RHM3 (Trifunctional UDP-glucose 4,6-dehydratase/UDP-4-keto-6-deoxy-D-glucose 3,5-epimerase/UDP-4-keto-L-rhamnose-reductase RHM3) in Arabidopsis thaliana [Q9LH76]

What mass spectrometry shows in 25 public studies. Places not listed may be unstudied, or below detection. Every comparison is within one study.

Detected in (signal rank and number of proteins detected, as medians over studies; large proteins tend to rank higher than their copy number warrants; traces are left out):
cultured cells  #660 of 3500 (1 study)
seedling (Arabidopsis thaliana with Actinacidiphila bryophytorum)  #1000 of 2400 (1 study)
seedling (Arabidopsis thaliana with Actinacidiphila cocklensis)  #1100 of 2400 (1 study)
seedling  #1600 of 4000 (9 studies, middle half 910 to 2000)
shoot  #2000 of 4800 (2 studies, 1500 to 2500)
cell suspension culture  #2100 of 4800 (1 study)
mature pollen  #1900 of 3700 (1 study)
root  #2600 of 6600 (5 studies, 1500 to 3600)
whole plant  #2300 of 4900 (3 studies, 2100 to 5400)
leaf  #2000 of 3200 (3 studies, 1700 to 2600)

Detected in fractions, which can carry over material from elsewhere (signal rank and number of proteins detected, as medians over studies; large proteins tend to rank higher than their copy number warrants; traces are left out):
cell suspension culture, soluble fraction  #1600 of 6000 (1 study)

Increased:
150 mM NaCl for 2 days vs untreated, in Col-0 [seedlings of Arabidopsis thaliana Col-0]: 1.8x (n=3)

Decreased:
24 h white light vs 0 h (etiolated) [whole seedlings of Arabidopsis thaliana Col-0 grown 3 days in the dark]: 2.8x (n=3)
72 h white light vs 0 h (etiolated) [whole seedlings of Arabidopsis thaliana Col-0 grown 3 days in the dark]: 4.2x (n=3)
carbon starvation vs control with carbon [Arabidopsis thaliana Col-0 plants]: 1.5x (n=4)
carbon starvation vs control with carbon, in atg7 knockout [Arabidopsis thaliana plants]: 1.7x (n=4)